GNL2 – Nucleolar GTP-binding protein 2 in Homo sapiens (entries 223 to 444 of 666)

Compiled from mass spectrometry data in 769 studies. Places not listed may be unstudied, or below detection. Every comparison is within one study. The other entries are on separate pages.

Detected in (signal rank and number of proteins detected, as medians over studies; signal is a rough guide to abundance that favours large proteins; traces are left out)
A549 cells | rank 2200 of 6500 (22 studies, middle half 1400 to 2600)
hTERT RPE-1 cells | rank 2400 of 7100 (3 studies, 1100 to 3300)
SiHa cells (Homo sapiens with Human papillomavirus type 16) | rank 1800 of 3900 (1 study)
prostate cancer cells | rank 2600 of 8400 (2 studies, 2200 to 2900)
HFFF2 cells | rank 2300 of 6700 (1 study)
OMM2.3 cells | rank 1600 of 3300 (1 study)
prostate tumor orthograft (Homo sapiens with Mus musculus) | rank 1400 of 2700 (1 study)
iPSC-derived cardiomyocytes | rank 2600 of 8600 (2 studies, 2500 to 2700)
LS1034 cells | rank 2500 of 7900 (1 study)
EGI-1 cells | rank 2100 of 5800 (1 study)
HCCLM3 cells | rank 2200 of 5800 (1 study)
NCI-H292 cells | rank 2200 of 6000 (1 study)
A549 cells (Homo sapiens with Severe acute respiratory syndrome coronavirus 2) | rank 2200 of 6000 (2 studies, 2100 to 2300)
H1299 cells | rank 2400 of 7300 (3 studies, 1600 to 3100)
RS4;11 cells | rank 2200 of 5800 (1 study)
22Rv1 cells | rank 2100 of 5500 (6 studies, 1200 to 4000)
P12-ICHIKAWA cells | rank 1600 of 3300 (1 study)
THP-1 cells | rank 2200 of 6000 (11 studies, middle half 1800 to 2600)
CD4+ T cells | rank 2500 of 7700 (2 studies, 1500 to 3500)
HEK293 Flp-In cells | rank 2600 of 8400 (1 study)
ERα-CALUX cells | rank 2000 of 4700 (1 study)
JHOC-5 cells | rank 2400 of 6900 (2 studies, 1800 to 2900)
IGROV1 cells | rank 2100 of 5200 (1 study)
H1688 cells | rank 1300 of 2200 (1 study)
RPMI-8226 cells | rank 2300 of 6200 (2 studies, 1000 to 3500)
NBL-S cells | rank 1800 of 3900 (1 study)
Jurkat cells | rank 2300 of 6500 (14 studies, middle half 1700 to 2900)
Ishikawa cells | rank 2400 of 6800 (1 study)
MDA-MB-231 cells | rank 2000 of 4900 (28 studies, middle half 1700 to 2500)
astrocytes (Homo sapiens with Severe acute respiratory syndrome coronavirus 2) | rank 2200 of 5600 (1 study)
BT-20 cells | rank 2600 of 8100 (1 study)
Patu-T cells | rank 1500 of 2800 (1 study)
HSMM-C3 cells | rank 1900 of 4100 (1 study)
NCI-H1975 cells | rank 2200 of 5500 (2 studies, 1500 to 2900)
HK-2 cells | rank 2000 of 4600 (2 studies, 1900 to 2100)
iPS cells | rank 1800 of 3800 (4 studies, 1500 to 2200)
Burkitt lymphoma tumor | rank 2100 of 4900 (1 study)
SCC61 cells | rank 1700 of 3300 (1 study)
iPSC-derived astrocytes (Homo sapiens with JC polyomavirus) | rank 2600 of 7600 (1 study)
C1R cells | rank 1400 of 2200 (1 study)
astrocytes | rank 2200 of 5600 (1 study)
DLD-1 cells | rank 1900 of 4200 (8 studies, middle half 1500 to 2300)
THP-1 macrophages (Homo sapiens with Vaccinia virus) | rank 2500 of 7200 (1 study)
A431/CCKBR cells | rank 1800 of 3500 (1 study)
Mono-Mac-6 cells | rank 2300 of 6000 (1 study)
SW1990 cells | rank 2500 of 7000 (1 study)
SKOV3-IP1 cells | rank 2400 of 6300 (1 study)
THP-1 cells (Homo sapiens with Semliki Forest virus) | rank 2100 of 4900 (1 study)
CuFi-5 cells | rank 1800 of 3700 (1 study)
SU-DIPGXIII cells | rank 1500 of 2600 (1 study)
WPMY-1 cells | rank 1700 of 3100 (1 study)
ChiPS4 cells | rank 1900 of 3900 (1 study)
CaOV3 cells | rank 2200 of 5000 (1 study)
SK-MEL-239 cells | rank 2100 of 4700 (1 study)
NIH:OVCAR-3 cells | rank 2100 of 4900 (1 study)
GSC456 glioblastoma stem cells | rank 2500 of 7000 (1 study)
fibroblasts (Homo sapiens with Murine respirovirus) | rank 2600 of 7300 (1 study)
H1944 cells | rank 1600 of 2700 (1 study)
Huh7 cells (Homo sapiens with SARS coronavirus) | rank 2500 of 6500 (1 study)
BT-549 cells | rank 2600 of 7000 (3 studies, 2000 to 2900)
HFFF-TERT fibroblasts (Homo sapiens with human cytomegalovirus) | rank 2400 of 5800 (1 study)
HEL cells | rank 2300 of 5500 (1 study)
valve interstitial cells | rank 2700 of 7600 (1 study)
Hs 578T cells | rank 2400 of 5600 (2 studies, 1600 to 3100)
KM12SM cells | rank 2600 of 6700 (1 study)
EOL-1 cells | rank 2400 of 5900 (1 study)
HepG2 cells | rank 2600 of 6700 (16 studies, middle half 2000 to 3200)
SET-2 cells | rank 2400 of 5900 (1 study)
urothelial tumoroids | rank 2000 of 3800 (1 study)
LM3 cells | rank 2300 of 5300 (1 study)
MRC-5 cells | rank 2200 of 4700 (2 studies, 1100 to 3300)
HSC-6 cells | rank 1800 of 3200 (1 study)
HEK293T cells (Homo sapiens with Severe acute respiratory syndrome coronavirus 2) | rank 2300 of 5200 (1 study)
MV4-11 cells | rank 2500 of 6300 (6 studies, 1500 to 4600)
RPE1 cells | rank 2300 of 5100 (2 studies, 1700 to 2800)
T24 cells | rank 2800 of 7700 (2 studies, 2000 to 3600)
SeAx cells | rank 1900 of 3500 (1 study)
H4 cells | rank 2300 of 5100 (1 study)
A1847 cells | rank 2100 of 4400 (1 study)
dermal microvascular endothelial cells | rank 2600 of 6700 (2 studies, 1800 to 3500)
H441 cells | rank 2800 of 7700 (2 studies, 2600 to 3000)
iPSC-derived astrocytes | rank 2700 of 6800 (4 studies, 1800 to 4200)
H226 cells | rank 1800 of 3100 (1 study)
glioblastoma stem cells | rank 1600 of 2500 (1 study)
iPSC-derived dopaminergic neurons | rank 3100 of 8800 (1 study)
tumor | rank 2600 of 6200 (1 study)
LP-1 cells | rank 2900 of 8100 (1 study)
A375R cells | rank 2500 of 5600 (1 study)
brain endothelial cells | rank 3000 of 8500 (1 study)
ME-1 cells | rank 2500 of 5800 (1 study)
iPSC-derived endothelial cells | rank 2700 of 6700 (1 study)
colorectal cancer organoids | rank 2600 of 6200 (1 study)
DU145 cells | rank 2600 of 6200 (2 studies, 2500 to 2700)
lentoid bodies | rank 3100 of 8700 (1 study)
pelvis bone marrow | rank 2400 of 5500 (1 study)
HK-2 cells (Homo sapiens with Severe acute respiratory syndrome coronavirus 2) | rank 2200 of 4300 (1 study)
OECM-1 cells | rank 2700 of 6700 (1 study)
iPSC-derived neuronal cells | rank 2900 of 7600 (1 study)
MM.1S cells | rank 2600 of 5900 (7 studies, 1100 to 3300)
vertebra bone marrow | rank 2500 of 5400 (1 study)
pelvis | rank 2500 of 5400 (1 study)
MOLT-4 cells | rank 2500 of 5600 (2 studies, 2200 to 2800)
NCI-H2030 cells | rank 2500 of 5600 (2 studies, 1800 to 3300)
coronary artery endothelial cells | rank 2300 of 4800 (2 studies, 1500 to 3100)
EA.hy926 cells | rank 3000 of 7900 (2 studies, 1800 to 4200)
epithelial cells | rank 1800 of 2900 (1 study)
DAOY cells | rank 2600 of 5900 (2 studies, 2000 to 3200)
Panc-1 cells | rank 2700 of 6600 (5 studies, 1700 to 3300)
SW480 and SW620 cells | rank 2100 of 3700 (1 study)
BeWo b30 cells | rank 2200 of 4000 (1 study)
A549 cells (Homo sapiens with Influenza B virus) | rank 2500 of 5300 (1 study)
acute myeloid leukemia cells | rank 2200 of 4300 (1 study)
NB1 cells | rank 3100 of 8300 (2 studies, 1200 to 5000)
MEG-01 cells | rank 2900 of 7300 (2 studies, 2500 to 3300)
HFFF-TERT fibroblasts | rank 2900 of 6900 (2 studies, 2200 to 3500)
U2OS cells | rank 2800 of 6400 (15 studies, middle half 2300 to 3100)
HFFF-TERT fibroblasts (Homo sapiens with Vaccinia virus) | rank 2900 of 6900 (2 studies, 2200 to 3600)
Huh7 xenograft tumor (Homo sapiens with Mus musculus) | rank 2300 of 4400 (1 study)
OPM-2 cells | rank 3100 of 8100 (1 study)
kidney endothelial cells | rank 3200 of 8500 (1 study)
neural stem cells | rank 3200 of 8400 (2 studies, 2200 to 4200)
cerebral organoids | rank 2600 of 5400 (3 studies, 2000 to 5200)
pluripotent stem cells | rank 2600 of 5600 (1 study)
colon cancer cells | rank 2800 of 6100 (1 study)
cancer-associated fibroblasts | rank 2900 of 6700 (2 studies, 1600 to 4200)
BEAS-2B cells | rank 2600 of 5200 (2 studies, 1700 to 3400)
N/TERT keratinocytes | rank 2400 of 4700 (1 study)
SW1463 cells | rank 3300 of 8600 (1 study)
SK-OV-3 cells | rank 2500 of 4800 (3 studies, 2000 to 3200)
luminal progenitor cells | rank 2700 of 5800 (1 study)
PC-3 cells | rank 3000 of 6900 (7 studies, 2200 to 4200)
VCaP cells | rank 2900 of 6300 (2 studies, 2700 to 3100)
bladder cancer cell lines | rank 2500 of 4900 (1 study)
LS174T cells | rank 2500 of 4700 (2 studies, 2100 to 2900)
SCC-25 cells | rank 2100 of 3300 (1 study)
lung endothelial cells | rank 3400 of 8500 (1 study)
HFF-1 cells (Homo sapiens with Human betaherpesvirus 5) | rank 2600 of 5100 (1 study)
AMO-1 cells | rank 2300 of 3900 (2 studies, 1100 to 3500)
low-grade serous ovarian cancer cells | rank 2100 of 3400 (1 study)
medulloblastoma | rank 3400 of 8200 (1 study)
Caki-1 cells | rank 2100 of 3400 (1 study)
OE33 cells | rank 2700 of 5500 (1 study)
lung | rank 3500 of 8800 (3 studies, 1700 to 6300)
H1975 cells | rank 2000 of 3000 (1 study)
T2 cells | rank 2600 of 4700 (1 study)
medulloblastoma tumor | rank 3400 of 8300 (1 study)
SUP-T1 cells | rank 2100 of 3100 (1 study)
bone marrow plasma cells | rank 2700 of 4900 (2 studies, 2000 to 3300)
T cells | rank 2500 of 4200 (4 studies, 2100 to 2800)
aortic endothelial cells | rank 3500 of 8600 (1 study)
iPSC-derived myoblasts | rank 2900 of 5700 (1 study)
MRC-5 cells (Homo sapiens with Simian adenovirus Y25 with Severe acute respiratory syndrome coronavirus 2) | rank 2900 of 5900 (1 study)
keratinocytes | rank 2600 of 4600 (2 studies, 2400 to 2700)
hepatic stellate cells | rank 3100 of 6400 (1 study)
liver sinusoidal endothelial cells | rank 3200 of 6800 (1 study)
limbal epithelial stem cells | rank 2500 of 4100 (1 study)
A673 cells | rank 3000 of 5900 (2 studies, 2800 to 3100)
gingival fibroblasts (Homo sapiens with Human alphaherpesvirus 1) | rank 2800 of 5200 (1 study)
skin fibroblasts | rank 2700 of 4900 (4 studies, 2000 to 3000)
AsPC-1 cells | rank 3200 of 6700 (1 study)
peripheral blood AML blasts | rank 2900 of 5500 (1 study)
C-28/I2 cells | rank 2400 of 3800 (1 study)
HMy2.C1R cells | rank 3500 of 7700 (1 study)
CD8+ CAR-T cells | rank 3200 of 6400 (1 study)
THP-1 macrophages | rank 2900 of 5500 (4 studies, 2000 to 3700)
AGS cells | rank 2900 of 5300 (3 studies, 2800 to 2900)
DKFZ-BT40 cells | rank 3000 of 5600 (1 study)
induced neurons | rank 3500 of 7600 (3 studies, 2900 to 4000)
cholangiocytes | rank 3400 of 7500 (1 study)
aortic smooth muscle cells | rank 2900 of 5300 (1 study)
dermal fibroblasts | rank 3400 of 7200 (2 studies, 2300 to 4500)
cardiac organoids | rank 3300 of 6600 (1 study)
iPSC-derived midbrain progenitor cells | rank 3300 of 6700 (1 study)
urothelial tumor cells | rank 2500 of 3700 (1 study)
trophoblast stem cells | rank 2900 of 5200 (2 studies, 2100 to 3800)
colon organoids | rank 3500 of 7500 (1 study)
breast tumor | rank 2800 of 4600 (3 studies, 2800 to 4400)
iPSC-derived cardiomyocyte differentiation culture | rank 2700 of 4400 (1 study)
blastocyst | rank 3100 of 5800 (1 study)
CD34+ hematopoietic stem/progenitor cells | rank 3400 of 7000 (1 study)
Capan-2 cells | rank 2900 of 4900 (1 study)
iPSC-derived neurons | rank 3500 of 6900 (5 studies, 1400 to 5700)
U251 cells | rank 3400 of 6600 (2 studies, 3200 to 3600)
DKFZ-BT66 cells | rank 3200 of 5700 (1 study)
AC16 cells | rank 3400 of 6500 (2 studies, 3200 to 3500)
MFM223 and MDA-MB-231 cells | rank 3500 of 6900 (1 study)
Merkel cell carcinoma xenograft tumor (Homo sapiens with Mus musculus) | rank 4400 of 11000 (1 study)
testis | rank 3200 of 5700 (1 study)
OKF6/TERT1 cells | rank 2700 of 4100 (1 study)
KURAMOCHI cells | rank 3000 of 5100 (1 study)
Panc 10.05 cells | rank 3200 of 5500 (1 study)
telencephalic organoids | rank 3300 of 5900 (1 study)
KMS-34 cells | rank 3000 of 4700 (1 study)
HepAD38 cells | rank 2900 of 4400 (1 study)
IMR-90 cells | rank 3800 of 7500 (1 study)
blood outgrowth endothelial cells | rank 4000 of 8300 (1 study)
coronary artery smooth muscle cells | rank 2800 of 4000 (1 study)
skin tumor | rank 3500 of 6500 (1 study)
MUTZ-3 cells | rank 2900 of 4200 (1 study)
BT-474 cells | rank 3300 of 5600 (3 studies, 1600 to 4100)
liver endothelial cells | rank 4100 of 8400 (1 study)
HUVEC | rank 3600 of 6500 (5 studies, 2300 to 4200)
A549-ACE2 cells (Homo sapiens with Severe acute respiratory syndrome-related coronavirus) | rank 3400 of 5700 (1 study)
endothelial colony forming cells | rank 4100 of 8300 (1 study)
EBC-1 cells | rank 3800 of 7100 (1 study)
iPSC-derived cardioids | rank 3000 of 4600 (1 study)
ovarian carcinoma | rank 3000 of 4400 (1 study)
cardiac endothelial cells | rank 4200 of 8400 (1 study)
peripheral blood leukemia cells | rank 3400 of 5600 (3 studies, 3400 to 3600)
placenta barrier model | rank 3800 of 7000 (1 study)
ovarian tumor | rank 4100 of 8100 (2 studies, 4000 to 4200)
HPAF-II cells | rank 3200 of 4900 (1 study)
double-positive cells | rank 3600 of 5800 (1 study)
SaOS-2 cells | rank 3900 of 7000 (1 study)
HFF-1 cells | rank 4000 of 7200 (2 studies, 2700 to 5300)
induced hepatocytes | rank 3600 of 5900 (1 study)
exocrine pancreas | rank 3900 of 6700 (1 study)
neurons | rank 3600 of 5800 (1 study)
pancreatic neuroendocrine neoplasm | rank 4000 of 7000 (1 study)
mammary xenograft tumor (Homo sapiens with Mus musculus) | rank 4400 of 8100 (1 study)
vertebra | rank 3700 of 5700 (1 study)
colorectal tumor | rank 4400 of 8000 (2 studies, 3900 to 4800)